**Triticum aestivum LOC123128998, 3-ketoacyl-CoA thiolase**

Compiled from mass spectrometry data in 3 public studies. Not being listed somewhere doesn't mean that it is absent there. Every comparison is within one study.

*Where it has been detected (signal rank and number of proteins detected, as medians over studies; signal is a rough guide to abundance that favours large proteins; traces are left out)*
root [no. 450 of 6100 (1 study)]
wheat flour [no. 300 of 1900 (1 study)]
leaf [no. 560 of 4100 (1 study)]
sourdough bread (microbial community with Triticum aestivum) [no. 470 of 1800 (1 study)]
yeast bread (Triticum aestivum with Saccharomyces cerevisiae) [no. 640 of 1400 (1 study)]
sourdough (microbial community with Triticum aestivum) [no. 920 of 2500 (1 study)]